Title: NDUFA9 (Epimerase domain-containing protein) in Gallus gallus

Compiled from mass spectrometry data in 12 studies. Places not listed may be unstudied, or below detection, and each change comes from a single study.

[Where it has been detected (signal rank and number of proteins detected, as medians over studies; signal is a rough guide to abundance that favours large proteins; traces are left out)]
- brain — #640 of 6300 (1 study)
- liver — #540 of 3300 (2 studies, 390 to 700)
- chondrogenic micromass culture — #870 of 5900 (1 study)
- breast muscle — #500 of 1300 (1 study)
- midbrain — #1300 of 5800 (1 study)
- bursa of Fabricius (Gallus gallus with Reticuloendotheliosis virus) — #1400 of 5600 (1 study)
- DT40 cells — #1700 of 5100 (2 studies, 1000 to 2400)
- embryonic fibroblasts — #1500 of 2300 (1 study)

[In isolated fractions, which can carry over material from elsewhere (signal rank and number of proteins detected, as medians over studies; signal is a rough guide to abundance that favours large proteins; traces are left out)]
- pectoralis major muscle, sarcoplasmic reticulum — #150 of 1700 (1 study)

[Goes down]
- chondrogenic micromass cultures from chicken embryonic limb bud chondroprogenitor cells; day 15 vs day 1 of chondrogenic culture: 1.5-fold (n=3)

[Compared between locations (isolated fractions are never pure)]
- Gallus gallus embryo cells; migrasomes (trypsin) vs cell body: 2.5-fold higher (n=2)